Protein HBS1 (HBS1) in Drosophila melanogaster

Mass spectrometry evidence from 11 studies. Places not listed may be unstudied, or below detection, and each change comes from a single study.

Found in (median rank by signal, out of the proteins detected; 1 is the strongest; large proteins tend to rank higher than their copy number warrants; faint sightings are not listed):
- S2R+ cells  no. 1300 of 4200 (1 study)
- testis  no. 1800 of 5700 (1 study)
- preblastoderm embryo extract  no. 1300 of 2500 (1 study)
- larva  no. 2300 of 5100 (2 studies, 2100 to 2500)
- prepupa  no. 3300 of 6900 (1 study)

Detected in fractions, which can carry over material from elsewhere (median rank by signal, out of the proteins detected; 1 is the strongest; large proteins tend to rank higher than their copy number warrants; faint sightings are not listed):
- L2-4 cells, soluble nuclear extract  no. 680 of 3800 (1 study)
- L2-4 cells, chromatin  no. 740 of 3400 (1 study)
- S2 cells, lipid droplets  no. 1200 of 4100 (1 study)

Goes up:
- wing imaginal discs of third-instar larvae of Drosophila melanogaster; RpS3 heterozygous mutant vs wild type: 1.6-fold (n=3)

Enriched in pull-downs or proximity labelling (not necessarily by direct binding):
- NeutrAvidin pull-downs of biotinylated proteins from fat body of Drosophila melanogaster larvae 6 h after wing imaginal disc ablation; Golgi Mgat2-TurboID vs cytosolic V5-TurboID labeling: 2.8-fold (n=3)
- NeutrAvidin pull-downs of biotinylated proteins from fat body of Drosophila melanogaster larvae 6 h after wing imaginal disc ablation; ER BirA*G3-ER vs cytosolic V5-TurboID labeling: 3.5-fold (n=3)
- NeutrAvidin pull-downs of biotinylated proteins from fat body of Drosophila melanogaster larvae 0 h after wing imaginal disc ablation; Golgi Mgat2-TurboID vs cytosolic V5-TurboID labeling: 2.4-fold (n=3)
- NeutrAvidin pull-downs of biotinylated proteins from fat body of Drosophila melanogaster larvae 0 h after wing imaginal disc ablation; ER BirA*G3-ER vs cytosolic V5-TurboID labeling: 4.4-fold (n=3); this study has 2 more such comparisons
- anti-V5 pull-downs from Drosophila melanogaster S2 cells; V5-Sting pull-down vs EGFP control: 23-fold (n=6)
- anti-V5 pull-downs from Drosophila melanogaster S2 cells; V5-Sting with cGAS pull-down vs EGFP control: 18-fold (n=6)
- streptavidin pull-downs from testes lysates of Drosophila expressing GFP nanobody-TurboID; Cmb:GFP with GFP nanobody-TurboID vs flies without Cmb:GFP: 3-fold (n=3)